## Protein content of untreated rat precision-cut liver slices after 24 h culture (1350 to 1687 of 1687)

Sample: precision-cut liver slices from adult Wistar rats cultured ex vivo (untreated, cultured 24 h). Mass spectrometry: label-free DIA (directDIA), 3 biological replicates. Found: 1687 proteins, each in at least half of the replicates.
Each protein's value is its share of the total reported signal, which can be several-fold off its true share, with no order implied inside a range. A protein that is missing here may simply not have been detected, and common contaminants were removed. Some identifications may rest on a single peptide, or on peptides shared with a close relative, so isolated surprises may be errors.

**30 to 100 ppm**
Abcb1 (ATP-dependent translocase ABCB1); Abcd1 (ATP-binding cassette sub-family D member 1); Abcf1 (ATP-binding cassette sub-family F member 1); Acnat2 (Acyl-coenzyme A amino acid N-acyltransferase 2); Acot8 (Acyl-coenzyme A thioesterase 8); Acsl4 (Long-chain-fatty-acid--CoA ligase 4); Actr1a (Alpha-centractin); Afdn (Afadin); Ahcyl1 (S-adenosylhomocysteine hydrolase-like protein 1); Akr1c18 (Aldo-keto reductase family 1 member C18); Anxa1 (Annexin A1); Araf (Serine/threonine-protein kinase A-Raf); Babam2 (BRISC and BRCA1-A complex member 2); C4bpa (C4b-binding protein alpha chain); Cacybp (Calcyclin-binding protein); Capn2 (Calpain-2 catalytic subunit); Cask (Peripheral plasma membrane protein CASK); Ccs (Copper chaperone for superoxide dismutase); Cd1d (Antigen-presenting glycoprotein CD1d); Cdh17 (Cadherin-17); Clec2d11 (C-type lectin domain family 2 member D11); Clta (Clathrin light chain A); Col1a1 (Collagen alpha-1(I) chain); Crk (Adapter molecule crk); Csde1 (Cold shock domain-containing protein E1); Csnk2a1 (Casein kinase II subunit alpha); Dbnl (Drebrin-like protein); Dcaf8 (DDB1- and CUL4-associated factor 8); Dkc1 (H/ACA ribonucleoprotein complex subunit DKC1).
Dnaja1 (DnaJ homolog subfamily A member 1); Dync1i2 (Cytoplasmic dynein 1 intermediate chain 2); Echdc1 (Ethylmalonyl-CoA decarboxylase); Faf2 (FAS-associated factor 2); Farp1 (FERM, ARHGEF and pleckstrin domain-containing protein 1); Fbxo6 (F-box only protein 6); Fcgr2 (Low affinity immunoglobulin gamma Fc region receptor II); Fcgrt (IgG receptor FcRn large subunit p51); Gck (Hexokinase-4); Gfpt1 (Glutamine--fructose-6-phosphate aminotransferase [isomerizing] 1); Gnl1 (Guanine nucleotide-binding protein-like 1); H2aj/H2ac25 (Histone H2A.J); Hmox2 (Heme oxygenase 2); Htra1 (Serine protease HTRA1); Itgb3 (Integrin beta-3); Lancl1 (Glutathione S-transferase LANCL1); Man2c1 (Alpha-mannosidase 2C1); Mettl26 (Methyltransferase-like 26); Mmgt1 (ER membrane protein complex subunit 5); Mpv17 (Mitochondrial inner membrane protein Mpv17); Mrps7 (Small ribosomal subunit protein uS7m); Mt-nd4 (NADH-ubiquinone oxidoreductase chain 4); Nagk (N-acetyl-D-glucosamine kinase); Ncstn (Nicastrin); Nedd8 (Ubiquitin-like protein NEDD8); Nolc1 (Nucleolar and coiled-body phosphoprotein 1); Nop58 (Nucleolar protein 58); Nucb2 (Nucleobindin-2); Nup93 (Nuclear pore complex protein Nup93).
Ormdl3 (ORM1-like protein 3); Pacsin2 (Protein kinase C and casein kinase substrate in neurons 2 protein); Palld (Palladin); Pars2 (Probable proline--tRNA ligase, mitochondrial); Pdlim5 (PDZ and LIM domain protein 5); Pdzk1 (Na(+)/H(+) exchange regulatory cofactor NHE-RF3); Phgdh (D-3-phosphoglycerate dehydrogenase); Phyhd1 (Phytanoyl-CoA dioxygenase domain-containing protein 1); Pi4ka (Phosphatidylinositol 4-kinase alpha); Pitpna (Phosphatidylinositol transfer protein alpha isoform); Polr2e (DNA-directed RNA polymerases I, II, and III subunit RPABC1); Ppt1 (Palmitoyl-protein thioesterase 1); Prkaca (cAMP-dependent protein kinase catalytic subunit alpha); Prkag1 (5'-AMP-activated protein kinase subunit gamma-1); Proc (Vitamin K-dependent protein C); Pros1 (Vitamin K-dependent protein S); Ptgfrn (Prostaglandin F2 receptor negative regulator); Ptgs1 (Prostaglandin G/H synthase 1); Ptpn6 (Tyrosine-protein phosphatase non-receptor type 6); Rab8b (Ras-related protein Rab-8B); Rbmxl1/Rbmxrtl (RNA binding motif protein, X-linked-like-1); Rpl36a (Large ribosomal subunit protein eL42); Rpl38 (Large ribosomal subunit protein eL38); Rps27 (Small ribosomal subunit protein eS27); Rraga (Ras-related GTP-binding protein A); Septin7 (Septin-7); Septin9 (Septin-9); Sirt2 (NAD-dependent protein deacetylase sirtuin-2); Slc25a21 (Mitochondrial 2-oxodicarboxylate carrier).
Slc30a7 (Zinc transporter 7); Slc3a2 (Amino acid transporter heavy chain SLC3A2); Stat3 (Signal transducer and activator of transcription 3); Stim1 (Stromal interaction molecule 1); Strap (Serine-threonine kinase receptor-associated protein); Sult2a6 (Sulfotransferase 2A6); Sumo2/Sumo3 (Small ubiquitin-related modifier 2); Tap1 (Antigen peptide transporter 1); Tfr2 (Transferrin receptor protein 2); Timm22 (Mitochondrial import inner membrane translocase subunit Tim22); Tinagl1 (Tubulointerstitial nephritis antigen-like); Trip12 (E3 ubiquitin-protein ligase TRIP12); Ube2i (SUMO-conjugating enzyme UBC9); Ufsp2 (Ufm1-specific protease 2); Yme1l1 (ATP-dependent zinc metalloprotease YME1L1).

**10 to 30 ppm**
Aacs (Acetoacetyl-CoA synthetase); Abcg2 (Broad substrate specificity ATP-binding cassette transporter ABCG2); Abhd12 (Lysophosphatidylserine lipase ABHD12); Acsm3 (Acyl-coenzyme A synthetase ACSM3, mitochondrial); Add1 (Alpha-adducin); Ap3m1 (AP-3 complex subunit mu-1); Apoa5 (Apolipoprotein A-V); Arl3 (ADP-ribosylation factor-like protein 3); Asns (Asparagine synthetase [glutamine-hydrolyzing]); Atp5mc1/Atp5mc2/Atp5mc3 (ATP synthase F(0) complex subunit C1, mitochondrial); Atp6v0c (V-type proton ATPase 16 kDa proteolipid subunit c); Atp6v1c1 (V-type proton ATPase subunit C 1); Atp6v1e1 (V-type proton ATPase subunit E 1); Bckdk (Branched-chain alpha-ketoacid dehydrogenase kinase); Btd (Biotinidase); Bzw1 (eIF5-mimic protein 2); Cald1 (Non-muscle caldesmon); Capns1 (Calpain small subunit 1); Caprin1 (Caprin-1); Casp6 (Caspase-6); Cd36 (Platelet glycoprotein 4); Cd82 (CD82 antigen); Cdc37 (Hsp90 co-chaperone Cdc37); Cdc42bpb (Serine/threonine-protein kinase MRCK beta); Cdipt (CDP-diacylglycerol--inositol 3-phosphatidyltransferase); Chid1 (Chitinase domain-containing protein 1); Cldn3 (Claudin-3); Clybl (Citramalyl-CoA lyase, mitochondrial); Cntn1 (Contactin-1).
Coro1a (Coronin-1A); Coro7 (Coronin-7); Csnk1a1 (Casein kinase I isoform alpha); Ctsl (Procathepsin L); Cyp20a1 (Cytochrome P450 20A1); Cyp4f6 (Cytochrome P450 4F6); Dcakd (Dephospho-CoA kinase domain-containing protein); Dcn (Decorin); Dcps (m7GpppX diphosphatase); Dctn1 (Dynactin subunit 1); Dnaja2 (DnaJ homolog subfamily A member 2); Dpyd (Dihydropyrimidine dehydrogenase [NADP(+)]); Ecsit (Evolutionarily conserved signaling intermediate in Toll pathway, mitochondrial); Eif2ak2 (Interferon-induced, double-stranded RNA-activated protein kinase); Eif4e (Eukaryotic translation initiation factor 4E); Eif5b (Eukaryotic translation initiation factor 5B); Exoc4 (Exocyst complex component 4); F10 (Coagulation factor X); Fam210a (Protein FAM210A); Fau (Small ribosomal subunit protein eS30); Fbln5 (Fibulin-5); Fhit (Bis(5'-adenosyl)-triphosphatase); Flot1 (Flotillin-1); Gabarapl2 (Gamma-aminobutyric acid receptor-associated protein-like 2); Gak (Cyclin-G-associated kinase); Gapdhs (Glyceraldehyde-3-phosphate dehydrogenase, testis-specific); Glg1 (Golgi apparatus protein 1); Glrx (Glutaredoxin-1); Golph3 (Golgi phosphoprotein 3).
Gpld1 (Phosphatidylinositol-glycan-specific phospholipase D); Gsta6 (Glutathione S-transferase A6); H1-0 (Histone H1.0); Hax1 (HCLS1-associated protein X-1); Higd1a (HIG1 domain family member 1A, mitochondrial); Hmbs (Porphobilinogen deaminase); Hrg (Histidine-rich glycoprotein); Hsdl1 (Inactive hydroxysteroid dehydrogenase-like protein 1); Hspb1 (Heat shock protein beta-1); Idnk (Probable gluconokinase); Ido2 (Indoleamine 2,3-dioxygenase 2); Impdh2 (Inosine-5'-monophosphate dehydrogenase 2); Isyna1 (Inositol-3-phosphate synthase 1); Itm2b (Integral membrane protein 2B); Itpr2 (Inositol 1,4,5-trisphosphate-gated calcium channel ITPR2); Jagn1 (Protein jagunal homolog 1); Kank2 (KN motif and ankyrin repeat domain-containing protein 2); Kdelr2 (ER lumen protein-retaining receptor 2); Kif5b (Kinesin-1 heavy chain); Lgals3bp (Galectin-3-binding protein); Lin7c/Lin7a (Protein lin-7 homolog C); Magmas-ps1 (Mitochondrial import inner membrane translocase subunit TIM16); Manba (Beta-mannosidase); Mapk9/Mapk10 (Mitogen-activated protein kinase 9); Micu1 (Calcium uptake protein 1, mitochondrial); Mrpl22 (Large ribosomal subunit protein uL22m); Mt-co3 (Cytochrome c oxidase subunit 3); Mtor (Serine/threonine-protein kinase mTOR); Mvk (Mevalonate kinase).
Mx2/Mx3 (Interferon-induced GTP-binding protein Mx2); Myh11 (Myosin-11); Nadsyn1 (Glutamine-dependent NAD(+) synthetase); Nap1l1 (Nucleosome assembly protein 1-like 1); Nap1l4 (Nucleosome assembly protein 1-like 4); Naprt (Nicotinate phosphoribosyltransferase); Ndufaf3 (NADH dehydrogenase [ubiquinone] 1 alpha subcomplex assembly factor 3); Ndufs6 (NADH dehydrogenase [ubiquinone] iron-sulfur protein 6, mitochondrial); Nid2 (Nidogen-2); Nploc4 (Nuclear protein localization protein 4 homolog); Nucb1 (Nucleobindin-1); Nup210 (Nuclear pore membrane glycoprotein 210); Nup98 (Nuclear pore complex protein Nup98-Nup96); Ogt (UDP-N-acetylglucosamine--peptide N-acetylglucosaminyltransferase 110 kDa subunit); Optn (Optineurin); Pank4 (4'-phosphopantetheine phosphatase); Pcmt1 (Protein-L-isoaspartate(D-aspartate) O-methyltransferase); Pex14 (Peroxisomal membrane protein PEX14); Pi4k2a (Phosphatidylinositol 4-kinase type 2-alpha); Pir (Pirin); Plod1 (Procollagen-lysine,2-oxoglutarate 5-dioxygenase 1); Plod3 (Multifunctional procollagen lysine hydroxylase and glycosyltransferase LH3); Poglut1 (Protein O-glucosyltransferase 1); Ppp2r2a/Ppp2r2d (Serine/threonine-protein phosphatase 2A 55 kDa regulatory subunit B alpha isoform); Ppp6c (Serine/threonine-protein phosphatase 6 catalytic subunit); Prelp (Prolargin); Ptms (Parathymosin); Purb (Transcriptional regulator protein Pur-beta); Pxmp4 (Peroxisomal membrane protein 4).
Pycr3 (Pyrroline-5-carboxylate reductase 3); Rap2b (Ras-related protein Rap-2b); Rbbp9 (Serine hydrolase RBBP9); Rps15 (Small ribosomal subunit protein uS19); Rps29 (Small ribosomal subunit protein uS14); Rps6ka1 (Ribosomal protein S6 kinase alpha-1); S100a11 (Protein S100-A11); S100a6 (Protein S100-A6); Scd1/Scd2 (Acyl-CoA desaturase 1); Scfd1 (Sec1 family domain-containing protein 1); Sec11c (Signal peptidase complex catalytic subunit SEC11C); Senp7 (Sentrin-specific protease 7); Serpina3m (Serine protease inhibitor A3M); Serpine1 (Plasminogen activator inhibitor 1); Setd3 (Actin-histidine N-methyltransferase); Sf3b4 (Splicing factor 3B subunit 4); Sgta (Small glutamine-rich tetratricopeptide repeat-containing protein alpha); Sidt2 (SID1 transmembrane family member 2); Skic8 (Superkiller complex protein 8); Slc25a51 (Mitochondrial nicotinamide adenine dinucleotide transporter SLC25A51); Slc33a1 (Acetyl-coenzyme A transporter 1); Slc4a1 (Band 3 anion transport protein); Slc4a4 (Electrogenic sodium bicarbonate cotransporter 1); Slc50a1 (Sugar transporter SWEET1); Snap23 (Synaptosomal-associated protein 23); Spp2 (Secreted phosphoprotein 24); Sqstm1 (Sequestosome-1); Srsf5 (Serine/arginine-rich splicing factor 5); Srsf9 (Serine/arginine-rich splicing factor 9).
Ssb (Lupus La protein homolog); Ssrp1 (FACT complex subunit SSRP1); Taok1/Taok3 (Serine/threonine-protein kinase TAO1); Tap2 (Antigen peptide transporter 2); Tbce (Tubulin-specific chaperone E); Tfrc (Transferrin receptor protein 1); Them6 (Protein THEM6); Thtpa (Thiamine-triphosphatase); Timm21 (Mitochondrial import inner membrane translocase subunit Tim21); Tmbim6 (Bax inhibitor 1); Tmem135 (Transmembrane protein 135); Tmx2 (Thioredoxin-related transmembrane protein 2); Tomm20 (Mitochondrial import receptor subunit TOM20 homolog); Top1 (DNA topoisomerase 1); Tor1aip1 (Torsin-1A-interacting protein 1); Tpr (Nucleoprotein TPR); Trappc3 (Trafficking protein particle complex subunit 3); Tsnax (Translin-associated protein X); Tspo (Translocator protein); Ube2g1 (Ubiquitin-conjugating enzyme E2 G1); Ubxn1 (UBX domain-containing protein 1); Usp7 (Ubiquitin carboxyl-terminal hydrolase 7); Vamp7 (Vesicle-associated membrane protein 7); Vps35l (VPS35 endosomal protein-sorting factor-like); Xpnpep2 (Xaa-Pro aminopeptidase 2); Yars2 (Tyrosine--tRNA ligase, mitochondrial); Ykt6 (Synaptobrevin homolog YKT6); Zc3hav1 (Zinc finger CCCH-type antiviral protein 1); Zgpat (Zinc finger CCCH-type with G patch domain-containing protein).

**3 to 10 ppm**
A2m (Alpha-2-macroglobulin); Aasdhppt (L-aminoadipate-semialdehyde dehydrogenase-phosphopantetheinyl transferase); Adtrp (Androgen-dependent TFPI-regulating protein); Bcam (Basal cell adhesion molecule); Cast (Calpastatin); Cds2 (Phosphatidate cytidylyltransferase 2); Chordc1 (Cysteine and histidine-rich domain-containing protein 1); Cnbp (CCHC-type zinc finger nucleic acid binding protein); Commd3 (COMM domain-containing protein 3); Crat (Carnitine O-acetyltransferase); Diaph1 (Protein diaphanous homolog 1); Dnph1 (5-hydroxymethyl-dUMP N-hydrolase); Epn2 (Epsin-2); Gfer (FAD-linked sulfhydryl oxidase ALR); Gna11 (Guanine nucleotide-binding protein subunit alpha-11); Gsn (Gelsolin); Hk3 (Hexokinase-3); Mgat3 (Beta-1,4-mannosyl-glycoprotein 4-beta-N-acetylglucosaminyltransferase); Mipep (Mitochondrial intermediate peptidase); Mrpl38 (Large ribosomal subunit protein mL38); Mtus1 (Microtubule-associated tumor suppressor 1 homolog); Ncbp1 (Nuclear cap-binding protein subunit 1); Ninj1 (Ninjurin-1); Nudt18 (8-oxo-dGDP phosphatase NUDT18); Ogfr (Opioid growth factor receptor); Os9 (Protein OS-9); Osgep (tRNA N6-adenosine threonylcarbamoyltransferase); Pde2a (cGMP-dependent 3',5'-cyclic phosphodiesterase); Pemt (Phosphatidylethanolamine N-methyltransferase); Pgam5 (Serine/threonine-protein phosphatase PGAM5, mitochondrial).
Ppm1f (Protein phosphatase 1F); Ppm1g (Protein phosphatase 1G); Prkca/Prkcb (Protein kinase C alpha type); Psen2/Psen1 (Presenilin-2); Ptbp3 (Polypyrimidine tract-binding protein 3); RT1-Ba (Rano class II histocompatibility antigen, B alpha chain); S100a4 (Protein S100-A4); Sae1 (SUMO-activating enzyme subunit 1); Saraf (Store-operated calcium entry-associated regulatory factor); Slc22a4 (Solute carrier family 22 member 4); Slc25a25 (Mitochondrial adenyl nucleotide antiporter SLC25A25); Slc27a1 (Long-chain fatty acid transport protein 1); Slk (STE20-like serine/threonine-protein kinase); Smu1 (WD40 repeat-containing protein SMU1); Stx12 (Syntaxin-12); Stx18 (Syntaxin-18); Timmdc1 (Complex I assembly factor TIMMDC1, mitochondrial); Tmem186 (Transmembrane protein 186); Tmem41b (Transmembrane protein 41B); Tprkb (EKC/KEOPS complex subunit Tprkb); Tsg101 (Tumor susceptibility gene 101 protein); Txn2 (Thioredoxin, mitochondrial); Wdr5 (WD repeat-containing protein 5); Wdr77 (Methylosome protein WDR77); Xrcc1 (DNA repair protein XRCC1).

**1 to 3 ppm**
Cyb5d2 (Neuferricin); Dync1li2 (Cytoplasmic dynein 1 light intermediate chain 2); Flvcr2 (Choline/ethanolamine transporter FLVCR2); Ifrd1 (Interferon-related developmental regulator 1); Mt2 (Metallothionein-2); Smc3 (Structural maintenance of chromosomes protein 3); Txndc15 (Thioredoxin domain-containing protein 15).